## Hemopexin (EGK_06541), Macaca mulatta

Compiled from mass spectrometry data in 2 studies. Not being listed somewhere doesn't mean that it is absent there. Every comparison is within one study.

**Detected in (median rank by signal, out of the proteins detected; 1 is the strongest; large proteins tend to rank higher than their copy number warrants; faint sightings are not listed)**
aqueous humor: rank 15 of 170 (1 study)

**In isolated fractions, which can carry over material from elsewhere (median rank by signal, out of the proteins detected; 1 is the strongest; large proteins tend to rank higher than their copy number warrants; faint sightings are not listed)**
blood plasma, depleted of abundant proteins: rank 19 of 300 (1 study)

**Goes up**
rejection ongoing vs surviving non-rejected graft — aqueous humor of rhesus macaques with porcine corneal xenografts — 2x (n=5)